**PUB1 (Probable ubiquitin conjugation factor E4) in Arabidopsis thaliana [Q9LF41]**

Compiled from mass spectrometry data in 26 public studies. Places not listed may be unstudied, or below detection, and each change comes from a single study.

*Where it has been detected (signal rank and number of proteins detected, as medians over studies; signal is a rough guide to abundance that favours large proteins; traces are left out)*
• cell suspension culture [#1700 of 4800 (1 study)]
• leaf epidermis [#1600 of 3700 (1 study)]
• leaf [#1600 of 2800 (1 study)]
• root [#2500 of 6600 (5 studies, 1500 to 3100)]
• seedling [#2200 of 5000 (8 studies, middle half 1400 to 2700)]
• seed [#2800 of 7800 (1 study)]
• leaf epidermis (Arabidopsis thaliana with Fusarium graminearum) [#1900 of 3600 (1 study)]
• cultured cells [#2500 of 5100 (2 studies, 2400 to 2700)]
• mature pollen [#2200 of 3700 (1 study)]
• whole plant [#2800 of 4800 (4 studies, 1800 to 3800)]
• shoot [#3700 of 6100 (2 studies, 3300 to 4100)]

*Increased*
• pNHP1 line vs wild type, in leaves of 28-day-old Arabidopsis thaliana plants: 9-fold (n=3)
• pNHP2 line vs wild type, in leaves of 28-day-old Arabidopsis thaliana plants: 9.1-fold (n=3)
• var1-1 mutant vs wild type, under cold stress at 12 °C, in whole Arabidopsis thaliana plants: 2.4-fold (n=3)

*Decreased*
• carbon starvation vs control with carbon, in Arabidopsis thaliana Col-0 plants: 1.5-fold (n=4)